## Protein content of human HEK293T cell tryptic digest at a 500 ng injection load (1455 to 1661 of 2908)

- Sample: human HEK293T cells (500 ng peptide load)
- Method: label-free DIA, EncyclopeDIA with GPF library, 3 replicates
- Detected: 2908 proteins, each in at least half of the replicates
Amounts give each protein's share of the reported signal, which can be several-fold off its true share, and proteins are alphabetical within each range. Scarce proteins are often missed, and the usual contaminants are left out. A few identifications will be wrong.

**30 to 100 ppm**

| symbol | protein name |
| --- | --- |
| ACADSB | Short/branched chain specific acyl-CoA dehydrogenase, mitochondrial |
| ACSS1 | Acetyl-coenzyme A synthetase 2-like, mitochondrial |
| ACY1 | Aminoacylase-1 |
| ADD2 | Beta-adducin |
| ADK | Adenosine kinase |
| ADPRS | ADP-ribosylhydrolase ARH3 |
| ANAPC1 | Anaphase-promoting complex subunit 1 |
| AP1M1 | AP-1 complex subunit mu-1 |
| AP2B1 | AP-2 complex subunit beta |
| ARL3 | ADP-ribosylation factor-like protein 3 |
| ARL6IP4 | ADP-ribosylation factor-like protein 6-interacting protein 4 |
| ASH2L | Set1/Ash2 histone methyltransferase complex subunit ASH2 |
| ATG2B | Autophagy-related protein 2 homolog B |
| ATG4B | Cysteine protease ATG4B |
| ATG9A | Autophagy-related protein 9A |
| ATL3 | Atlastin-3 |
| ATP2B4 | Plasma membrane calcium-transporting ATPase 4 |
| ATP6V1A | V-type proton ATPase catalytic subunit A |
| ATXN2 | Ataxin-2 |
| AURKB | Aurora kinase B |
| BAZ2A | Bromodomain adjacent to zinc finger domain protein 2A |
| BPTF | Nucleosome-remodeling factor subunit BPTF |
| BRCC3 | Lys-63-specific deubiquitinase BRCC36 |
| BTF3 | Transcription factor BTF3 |
| CAMSAP3 | Calmodulin-regulated spectrin-associated protein 3 |
| CAPNS1 | Calpain small subunit 1 |
| CC2D1A | Coiled-coil and C2 domain-containing protein 1A |
| CCDC93 | Coiled-coil domain-containing protein 93 |
| CDC27 | Cell division cycle protein 27 homolog |
| CDC40 | Pre-mRNA-processing factor 17 |
| CDK12 | Cyclin-dependent kinase 12 |
| CDK4 | Cyclin-dependent kinase 4 |
| CDK6 | Cyclin-dependent kinase 6 |
| CDK7 | Cyclin-dependent kinase 7 |
| CERT1 | Ceramide transfer protein |
| CHCHD1 | Small ribosomal subunit protein mS37 |
| CHCHD6 | MICOS complex subunit MIC25 |
| CHCHD7 | Coiled-coil-helix-coiled-coil-helix domain-containing protein 7 |
| CHD8 | Chromodomain-helicase-DNA-binding protein 8 |
| CHTF18 | Chromosome transmission fidelity protein 18 homolog |
| CHUK | Inhibitor of nuclear factor kappa-B kinase subunit alpha |
| CIP2A | Protein CIP2A |
| CKAP2 | Cytoskeleton-associated protein 2 |
| CLASP1 | CLIP-associating protein 1 |
| COPG2 | Coatomer subunit gamma-2 |
| CPD | Carboxypeptidase D |
| CREB1 | Cyclic AMP-responsive element-binding protein 1 |
| CRYZ | Quinone oxidoreductase |
| CTR9 | RNA polymerase-associated protein CTR9 homolog |
| DCAF1 | DDB1- and CUL4-associated factor 1 |
| DDOST | Dolichyl-diphosphooligosaccharide--protein glycosyltransferase 48 kDa subunit |
| DDX20 | Probable ATP-dependent RNA helicase DDX20 |
| DDX59 | Probable ATP-dependent RNA helicase DDX59 |
| DGKA | Diacylglycerol kinase alpha |
| DPP9 | Dipeptidyl peptidase 9 |
| DVL2 | Segment polarity protein dishevelled homolog DVL-2 |
| EED | Polycomb protein EED |
| EIF4E | Eukaryotic translation initiation factor 4E |
| EIF4G3 | Eukaryotic translation initiation factor 4 gamma 3 |
| ELOC | Elongin-C |
| ENOPH1 | Enolase-phosphatase E1 |
| EXOSC6 | Exosome complex component MTR3 |
| FBXO7 | F-box only protein 7 |
| FHOD1 | FH1/FH2 domain-containing protein 1 |
| FXR2 | RNA-binding protein FXR2 |
| GINS2 | DNA replication complex GINS protein PSF2 |
| GLIPR2 | Golgi-associated plant pathogenesis-related protein 1 |
| GNL1 | Guanine nucleotide-binding protein-like 1 |
| GOLGA3 | Golgin subfamily A member 3 |
| GOLGA4 | Golgin subfamily A member 4 |
| GPHN | Gephyrin |
| GSDME | Gasdermin-E |
| HAUS6 | HAUS augmin-like complex subunit 6 |
| HEXB | Beta-hexosaminidase subunit beta |
| HGS | Hepatocyte growth factor-regulated tyrosine kinase substrate |
| HIP1 | Huntingtin-interacting protein 1 |
| HMGCS1 | Hydroxymethylglutaryl-CoA synthase, cytoplasmic |
| HSP90AB2P | Putative heat shock protein HSP 90-beta 2 |
| HSPA12A | Heat shock 70 kDa protein 12A |
| INCENP | Inner centromere protein |
| INTS14 | Integrator complex subunit 14 |
| INTS3 | Integrator complex subunit 3 |
| IQGAP2 | Ras GTPase-activating-like protein IQGAP2 |
| LAMC1 | Laminin subunit gamma-1 |
| LEMD2 | LEM domain-containing protein 2 |
| LEMD3 | Inner nuclear membrane protein Man1 |
| LRWD1 | Leucine-rich repeat and WD repeat-containing protein 1 |
| MAGED2 | Melanoma-associated antigen D2 |
| MAN1A2 | Mannosyl-oligosaccharide 1,2-alpha-mannosidase IB |
| MAN2B1 | Lysosomal alpha-mannosidase |
| MBIP | MAP3K12-binding inhibitory protein 1 |
| MCAT | Malonyl-CoA-acyl carrier protein transacylase, mitochondrial |
| MCCC1 | Methylcrotonoyl-CoA carboxylase subunit alpha, mitochondrial |
| MCMBP | Mini-chromosome maintenance complex-binding protein |
| MED14 | Mediator of RNA polymerase II transcription subunit 14 |
| MED17 | Mediator of RNA polymerase II transcription subunit 17 |
| MEX3A | RNA-binding protein MEX3A |
| MIA2 | Melanoma inhibitory activity protein 2 |
| MMTAG2 | Multiple myeloma tumor-associated protein 2 |
| MOB4 | MOB-like protein phocein |
| MPHOSPH10 | U3 small nucleolar ribonucleoprotein protein MPP10 |
| MRPL28 | Large ribosomal subunit protein bL28m |
| MRPL44 | Large ribosomal subunit protein mL44 |
| MSI2 | RNA-binding protein Musashi homolog 2 |
| MTPAP | Poly(A) RNA polymerase, mitochondrial |
| MTR | Methionine synthase |
| MVK | Mevalonate kinase |
| MZT2B | Mitotic-spindle organizing protein 2B |
| NAA50 | N-alpha-acetyltransferase 50 |
| NADK2 | NAD kinase 2, mitochondrial |
| NAP1L4 | Nucleosome assembly protein 1-like 4 |
| NDC1 | Nucleoporin NDC1 |
| NDUFV2 | NADH dehydrogenase [ubiquinone] flavoprotein 2, mitochondrial |
| NFU1 | NFU1 iron-sulfur cluster scaffold homolog, mitochondrial |
| NRBP1 | Nuclear receptor-binding protein |
| NSD2 | Histone-lysine N-methyltransferase NSD2 |
| NUDCD2 | NudC domain-containing protein 2 |
| NUFIP2 | FMR1-interacting protein NUFIP2 |
| NUP35 | Nucleoporin NUP35 |
| OCRL | Inositol polyphosphate 5-phosphatase OCRL |
| ORC3 | Origin recognition complex subunit 3 |
| OSBPL8 | Oxysterol-binding protein-related protein 8 |
| PAPSS1 | Bifunctional 3'-phosphoadenosine 5'-phosphosulfate synthase 1 |
| PBX1 | Pre-B-cell leukemia transcription factor 1 |
| PC | Pyruvate carboxylase, mitochondrial |
| PDCD10 | Programmed cell death protein 10 |
| PDE12 | 2',5'-phosphodiesterase 12 |
| PDHX | Pyruvate dehydrogenase protein X component, mitochondrial |
| PDLIM5 | PDZ and LIM domain protein 5 |
| PDXDC1 | Pyridoxal-dependent decarboxylase domain-containing protein 1 |
| PIK3C2A | Phosphatidylinositol 4-phosphate 3-kinase C2 domain-containing subunit alpha |
| PIR | Pirin |
| POLR1A | DNA-directed RNA polymerase I subunit RPA1 |
| PPIL4 | Peptidyl-prolyl cis-trans isomerase-like 4 |
| PPM1A | Protein phosphatase 1A |
| PPME1 | Protein phosphatase methylesterase 1 |
| PPP1R13L | RelA-associated inhibitor |
| PPP6R3 | Serine/threonine-protein phosphatase 6 regulatory subunit 3 |
| PRKD2 | Serine/threonine-protein kinase D2 |
| PRORP | Mitochondrial ribonuclease P catalytic subunit |
| PSAP | Prosaposin |
| PSME1 | Proteasome activator complex subunit 1 |
| PTK2 | Focal adhesion kinase 1 |
| PTPA | Serine/threonine-protein phosphatase 2A activator |
| PUS7 | Pseudouridylate synthase 7 homolog |
| RAB11A/RAB11B | Ras-related protein Rab-11A |
| RAD18 | E3 ubiquitin-protein ligase RAD18 |
| RBBP4 | Histone-binding protein RBBP4 |
| REXO2 | Oligoribonuclease, mitochondrial |
| RFX5 | DNA-binding protein RFX5 |
| RO60 | RNA-binding protein RO60 |
| RPS6KA1 | Ribosomal protein S6 kinase alpha-1 |
| RPS6KA3 | Ribosomal protein S6 kinase alpha-3 |
| SCAF1 | Splicing factor, arginine/serine-rich 19 |
| SCAF11 | Protein SCAF11 |
| SCARB2 | Lysosome membrane protein 2 |
| SEC24D | Protein transport protein Sec24D |
| SEPTIN8 | Septin-8 |
| SH3PXD2B | SH3 and PX domain-containing protein 2B |
| SKIC2 | Superkiller complex protein 2 |
| SMARCA5 | SWI/SNF-related matrix-associated actin-dependent regulator of chromatin subfamily A member 5 |
| SMARCE1 | SWI/SNF-related matrix-associated actin-dependent regulator of chromatin subfamily E member 1 |
| SMPD4 | Sphingomyelin phosphodiesterase 4 |
| SMYD5 | Protein-lysine N-trimethyltransferase SMYD5 |
| SNRPB | Small nuclear ribonucleoprotein-associated proteins B and B' |
| STIP1 | Stress-induced-phosphoprotein 1 |
| STK39 | STE20/SPS1-related proline-alanine-rich protein kinase |
| STRIP1 | Striatin-interacting protein 1 |
| SUN1 | SUN domain-containing protein 1 |
| TAF6 | Transcription initiation factor TFIID subunit 6 |
| TDP2 | Tyrosyl-DNA phosphodiesterase 2 |
| TEDC2 | Tubulin epsilon and delta complex protein 2 |
| THEM4 | Acyl-coenzyme A thioesterase THEM4 |
| TIMM17B | Mitochondrial import inner membrane translocase subunit Tim17-B |
| TIMM50 | Mitochondrial import inner membrane translocase subunit TIM50 |
| TIMM9 | Mitochondrial import inner membrane translocase subunit Tim9 |
| TJP1 | Tight junction protein 1 |
| TPX2 | Targeting protein for Xklp2 |
| TRIM33 | E3 ubiquitin-protein ligase TRIM33 |
| TRIP12 | E3 ubiquitin-protein ligase TRIP12 |
| TRRAP | Transformation/transcription domain-associated protein |
| TSC2 | Tuberin |
| TSNAX | Translin-associated protein X |
| TTK | Dual specificity protein kinase TTK |
| TUBG1/TUBG2 | Tubulin gamma-1 chain |
| TUBGCP2 | Gamma-tubulin complex component 2 |
| TUBGCP3 | Gamma-tubulin complex component 3 |
| TXNRD1 | Thioredoxin reductase 1, cytoplasmic |
| UBE2C | Ubiquitin-conjugating enzyme E2 C |
| UBE3C | Ubiquitin-protein ligase E3C |
| UBE4A | Ubiquitin conjugation factor E4 A |
| UBQLN4 | Ubiquilin-4 |
| UGDH | UDP-glucose 6-dehydrogenase |
| UGGT1 | UDP-glucose:glycoprotein glucosyltransferase 1 |
| UPF3B | Regulator of nonsense transcripts 3B |
| USP19 | Ubiquitin carboxyl-terminal hydrolase 19 |
| USP47 | Ubiquitin carboxyl-terminal hydrolase 47 |
| UTP15 | U3 small nucleolar RNA-associated protein 15 homolog |
| UTP18 | U3 small nucleolar RNA-associated protein 18 homolog |
| VPS45 | Vacuolar protein sorting-associated protein 45 |
| WDR1 | WD repeat-containing protein 1 |
| WDR43 | WD repeat-containing protein 43 |
| XRCC1 | DNA repair protein XRCC1 |
| YIF1B | Protein YIF1B |
| YKT6 | Synaptobrevin homolog YKT6 |
| ZC3H4 | Zinc finger CCCH domain-containing protein 4 |
| ZFP64 | Zinc finger protein 64 |